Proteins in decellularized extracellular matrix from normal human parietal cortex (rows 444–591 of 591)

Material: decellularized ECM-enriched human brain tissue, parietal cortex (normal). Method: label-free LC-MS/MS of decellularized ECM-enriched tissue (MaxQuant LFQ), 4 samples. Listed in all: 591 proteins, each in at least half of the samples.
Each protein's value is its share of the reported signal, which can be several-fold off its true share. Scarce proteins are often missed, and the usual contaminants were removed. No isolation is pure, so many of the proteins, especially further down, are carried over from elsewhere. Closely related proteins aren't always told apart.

rank	gene	description	abundance (ppm)	annotated_in
444	RAP1GDS1	Rap1 GTPase-GDP dissociation stimulator 1	72	cytoplasm and cytosol
445	WDR7	WD repeat-containing protein 7	71	
446	SEC22B	Vesicle-trafficking protein SEC22b	71	endoplasmic reticulum and Golgi
447	RTN3	Reticulon-3	70	endoplasmic reticulum and Golgi
448	RPH3A	Rabphilin-3A	69	cytoplasmic vesicle and secretory vesicle
449	PRKACB	cAMP-dependent protein kinase catalytic subunit beta	69	cytoplasm and cell membrane
450	MT-CO2	Cytochrome c oxidase subunit 2	69	mitochondrion
451	USO1	General vesicular transport factor p115	69	cytoplasm and cytosol
452	CCT7	T-complex protein 1 subunit eta	68	cytoplasm
453	U2AF2	Splicing factor U2AF 65 kDa subunit	67	nucleus
454	MYO18A	Unconventional myosin-XVIIIa	67	Golgi and cytoplasm
455	RPN2	Dolichyl-diphosphooligosaccharide--protein glycosyltransferase subunit 2	66	endoplasmic reticulum
456	DNAJA2	DnaJ homolog subfamily A member 2	66	membrane
457	SORBS1	Sorbin and SH3 domain-containing protein 1	65	cell junction and adherens junction
458	CAP1	Adenylyl cyclase-associated protein 1	65	cell membrane
459	MARCKS	Myristoylated alanine-rich C-kinase substrate	65	cell membrane and cytoplasm
460	CYC1	Cytochrome c1, heme protein, mitochondrial	64	mitochondrion
461	OPTN	Optineurin	64	cytoplasm and perinuclear region
462	HSD17B10	3-hydroxyacyl-CoA dehydrogenase type-2	64	mitochondrion
463	POR	NADPH--cytochrome P450 reductase	63	endoplasmic reticulum
464	NDUFB4	NADH dehydrogenase [ubiquinone] 1 beta subcomplex subunit 4	63	mitochondrion
465	COL12A1	Collagen alpha-1(XII) chain	62	secreted and extracellular space
466	NDUFV1	NADH dehydrogenase [ubiquinone] flavoprotein 1, mitochondrial	62	mitochondrion
467	CDC37	Hsp90 co-chaperone Cdc37	61	cytoplasm
468	ARFGAP1	ADP-ribosylation factor GTPase-activating protein 1	61	cytoplasm and Golgi
469	SEC31A	Protein transport protein Sec31A	61	cytoplasm and cytoplasmic vesicle
470	FARSA	Phenylalanine--tRNA ligase alpha subunit	60	cytoplasm
471	TOMM70	Mitochondrial import receptor subunit TOM70	60	mitochondrion
472	COMT	Catechol O-methyltransferase	59	cytoplasm and cell membrane
473	RPL13A	Large ribosomal subunit protein uL13	58	cytoplasm
474	CALR	Calreticulin	58	endoplasmic reticulum and cytoplasm
475	DLD	Dihydrolipoyl dehydrogenase, mitochondrial	58	mitochondrion and nucleus
476	MAP2K4	Dual specificity mitogen-activated protein kinase kinase 4	58	cytoplasm and nucleus
477	VPS29	Vacuolar protein sorting-associated protein 29	57	cytoplasm and membrane
478	NCL	Nucleolin	57	nucleus and nucleolus
479	PI4KA	Phosphatidylinositol 4-kinase alpha	57	cytoplasm and cell membrane
480	IMMT	MICOS complex subunit MIC60	57	mitochondrion
481	NPEPPSL1/NPEPPS	Puromycin-sensitive aminopeptidase-like protein	56	
482	CTNND2/PKP4	Catenin delta-2	56	nucleus and cell junction
483	VTA1	Vacuolar protein sorting-associated protein VTA1 homolog	55	cytoplasm and endosome membrane
484	ACSL3	Fatty acid CoA ligase Acsl3	55	mitochondrion and peroxisome
485	EIF5A/EIF5A2/EIF5AL1	Eukaryotic translation initiation factor 5A-1	55	cytoplasm and nucleus
486	LRPPRC	Leucine-rich PPR motif-containing protein, mitochondrial	55	mitochondrion and nucleus
487	TLN2	Talin-2	55	cytoplasm and cell junction
488	DUSP3	Dual specificity protein phosphatase 3	54	nucleus and cytoplasm
489	INF2	Inverted formin-2	54	cytoplasm and perinuclear region
490	PDE1A	Dual specificity calcium/calmodulin-dependent 3',5'-cyclic nucleotide phosphodiesterase 1A	54	
491	ESYT2	Extended synaptotagmin-2	54	cell membrane and endoplasmic reticulum
492	TAGLN3	Transgelin-3	53	
493	GANAB	Neutral alpha-glucosidase AB	53	endoplasmic reticulum and Golgi
494	AP1G1	AP-1 complex subunit gamma-1	53	Golgi and cytoplasmic vesicle
495	CSE1L	Exportin-2	53	cytoplasm and nucleus
496	EMILIN1	EMILIN-1	52	secreted and extracellular space
497	RPL30	Large ribosomal subunit protein eL30	52	cytoplasm
498	HNRNPDL	Heterogeneous nuclear ribonucleoprotein D-like	52	nucleus and cytoplasm
499	TGFBI	Transforming growth factor-beta-induced protein ig-h3	51	secreted and extracellular space
500	AKR1A1	Aldo-keto reductase family 1 member A1	51	cytoplasm and cytosol
501	PYGM	Glycogen phosphorylase, muscle form	51	
502	KBTBD11	Kelch repeat and BTB domain-containing protein 11	51	
503	IGHM	Immunoglobulin heavy constant mu	50	secreted and cell membrane
504	HSPA5	Endoplasmic reticulum chaperone BiP	50	endoplasmic reticulum and melanosome
505	VCP	Transitional endoplasmic reticulum ATPase	50	cytoplasm and cytosol
506	ATAD3A/ATAD3B	ATPase family AAA domain-containing protein 3A	50	mitochondrion
507	ATP2B4	Plasma membrane calcium-transporting ATPase 4	49	cell membrane and cell projection
508	IPO5	Importin-5	49	cytoplasm and nucleus
509	IGKC	Immunoglobulin kappa constant	49	secreted and cell membrane
510	PSMD12	26S proteasome non-ATPase regulatory subunit 12	48	
511	OGT	UDP-N-acetylglucosamine--peptide N-acetylglucosaminyltransferase 110 kDa subunit	48	nucleus and cytoplasm
512	VWF	von Willebrand factor	48	secreted and extracellular space
513	ANXA1	Annexin A1	47	nucleus and cytoplasm
514	ENPP6	Glycerophosphocholine cholinephosphodiesterase ENPP6	47	cell membrane
515	GARS1	Glycine--tRNA ligase	46	cytoplasm and cell projection
516	PACSIN1	Protein kinase C and casein kinase substrate in neurons protein 1	46	cytoplasm and cell projection
517	OLA1	Obg-like ATPase 1	44	cytoplasm and nucleus
518	IARS1	Isoleucine--tRNA ligase, cytoplasmic	44	cytoplasm and cytosol
519	PRKCE	Protein kinase C epsilon type	44	cytoplasm and cytoskeleton
520	PAFAH1B3	Platelet-activating factor acetylhydrolase IB subunit alpha1	44	cytoplasm
521	NDUFV2	NADH dehydrogenase [ubiquinone] flavoprotein 2, mitochondrial	42	mitochondrion
522	PHGDH	D-3-phosphoglycerate dehydrogenase	42	
523	IARS2	Isoleucine--tRNA ligase, mitochondrial	42	mitochondrion
524	RPS7	Small ribosomal subunit protein eS7	41	cytoplasm and cytoskeleton
525	CPNE6	Copine-6	41	cytoplasm and cell membrane
526	DMD	Dystrophin	40	cell membrane and sarcolemma
527	CS	Citrate synthase, mitochondrial	40	mitochondrion
528	ROCK2	Rho-associated protein kinase 2	40	cytoplasm and cell membrane
529	UBA6	Ubiquitin-like modifier-activating enzyme 6	39	
530	SYNM	Synemin	39	cytoplasm and cytoskeleton
531	COL18A1	Collagen alpha-1(XVIII) chain	39	secreted and extracellular space
532	ATP2B3	Plasma membrane calcium-transporting ATPase 3	37	cell membrane and presynaptic cell membrane
533	LANCL1	Glutathione S-transferase LANCL1	37	cytoplasm and cell membrane
534	COL3A1	Collagen alpha-1(III) chain	37	secreted and extracellular space
535	GRHPR	Glyoxylate reductase/hydroxypyruvate reductase	36	
536	PEA15	Astrocytic phosphoprotein PEA-15	36	cytoplasm
537	ARFGEF3	Brefeldin A-inhibited guanine nucleotide-exchange protein 3	36	cytoplasm and cytoplasmic vesicle
538	CORO1A	Coronin-1A	35	cytoplasm and cytoskeleton
539	HNRNPH3	Heterogeneous nuclear ribonucleoprotein H3	35	nucleus
540	ATP6V1B2	V-type proton ATPase subunit B, brain isoform	34	apical cell membrane and melanosome
541	LRRC47	Leucine-rich repeat-containing protein 47	34	
542	SBF1	Myotubularin-related protein 5	34	cytoplasm and perinuclear region
543	SRI	Sorcin	33	cytoplasm and sarcoplasmic reticulum membrane
544	PTBP1	Polypyrimidine tract-binding protein 1	32	nucleus
545	CTNND1	Catenin delta-1	32	cell junction and adherens junction
546	KIF5C/KIF5A	Kinesin heavy chain isoform 5C	32	cytoplasm and cytoskeleton
547	HNRNPL	Heterogeneous nuclear ribonucleoprotein L	32	nucleus and nucleoplasm
548	CDC42	Cell division control protein 42 homolog	31	cell membrane and cytoplasm
549	LAMB1	Laminin subunit beta-1	31	secreted and extracellular space
550	ARHGEF7/ARHGEF6	Rho guanine nucleotide exchange factor 7	31	cell junction and focal adhesion
551	RPL8	Large ribosomal subunit protein uL2	30	cytoplasm
552	CSDE1	Cold shock domain-containing protein E1	30	cytoplasm and stress granule
553	TNPO3	Transportin-3	29	nucleus and cytoplasm
554	PHB1	Prohibitin 1	28	mitochondrion and nucleus
555	PREPL	Prolyl endopeptidase-like	28	cytoplasm and cytosol
556	GART	Trifunctional purine biosynthetic protein adenosine-3	28	
557	C4A/C4B	Complement C4-A	28	secreted and synapse
558	SDCBP	Syntenin-1	28	cell junction and focal adhesion
559	NIPSNAP1	Protein NipSnap homolog 1	28	mitochondrion
560	COPB2	Coatomer subunit beta'	27	cytoplasm and cytosol
561	GIT1	ARF GTPase-activating protein GIT1	27	cytoplasm and synapse
562	SLC3A2	Amino acid transporter heavy chain SLC3A2	26	apical cell membrane and cell membrane
563	ALDOC	Fructose-bisphosphate aldolase C	25	
564	TAGLN2	Transgelin-2	25	
565	EZR	Ezrin	25	apical cell membrane and cell projection
566	CCT5	T-complex protein 1 subunit epsilon	25	cytoplasm and cytoskeleton
567	MAOB	Amine oxidase [flavin-containing] B	25	mitochondrion
568	GCN1	Stalled ribosome sensor GCN1	24	cytoplasm
569	RPL9	Large ribosomal subunit protein uL6	24	cytoplasm
570	OAT	Ornithine aminotransferase, mitochondrial	23	mitochondrion
571	PAICS	Bifunctional phosphoribosylaminoimidazole carboxylase/phosphoribosylaminoimidazole succinocarboxamide synthetase	22	
572	LAMA1	Laminin subunit alpha-1	22	secreted and extracellular space
573	SURF4	Surfeit locus protein 4	21	endoplasmic reticulum and Golgi
574	ATP5PO	ATP synthase peripheral stalk subunit OSCP, mitochondrial	20	mitochondrion
575	TRIO	Triple functional domain protein	20	cytoplasm and cell projection
576	NDUFS3	NADH dehydrogenase [ubiquinone] iron-sulfur protein 3, mitochondrial	19	mitochondrion
577	FBXO41	F-box only protein 41	17	
578	SAMM50	Sorting and assembly machinery component 50 homolog	17	mitochondrion and cytoplasm
579	KLC1	Kinesin light chain 1	15	cell projection and growth cone
580	UPF1	Regulator of nonsense transcripts 1	14	cytoplasm and p-body
581	DCXR	L-xylulose reductase	14	membrane
582	RYR2	Ryanodine receptor 2	13	sarcoplasmic reticulum membrane
583	TGFB1I1	Transforming growth factor beta-1-induced transcript 1 protein	13	cell junction and focal adhesion
584	NAGK	N-acetyl-D-glucosamine kinase	13	
585	EIF4G2	Eukaryotic translation initiation factor 4 gamma 2	12	
586	PICALM	Phosphatidylinositol-binding clathrin assembly protein	12	cell membrane and membrane
587	KPNA6/KPNA5/KPNA1	Importin subunit alpha-7	11	
588	IPO9	Importin-9	9	cytoplasm and nucleus
589	ECHS1	Enoyl-CoA hydratase, mitochondrial	8.7	mitochondrion
590	HUWE1	E3 ubiquitin-protein ligase HUWE1	8.3	cytoplasm and nucleus
591	CLASP2/CLASP1	CLIP-associating protein 2	6.1	cytoplasm and cytoskeleton